Title: Cupriavidus necator H16_A2514 Uncharacterized protein [Q0K8R9]

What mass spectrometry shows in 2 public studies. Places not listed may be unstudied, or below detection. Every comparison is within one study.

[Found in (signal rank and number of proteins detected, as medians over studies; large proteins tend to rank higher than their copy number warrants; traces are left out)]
cultured cells | no. 1200 of 3100 (2 studies, 1000 to 1300)

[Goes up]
Cupriavidus necator H16 strain 2071 autotrophic cultures | 5% CO2 vs 0.05% CO2 | 2.1-fold (n=3)

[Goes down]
Cupriavidus necator H16 cells from substrate-limited chemostats | dilution rate 0.25 per h vs 0.05 per h, both fructose-limited | 20-fold (n=4)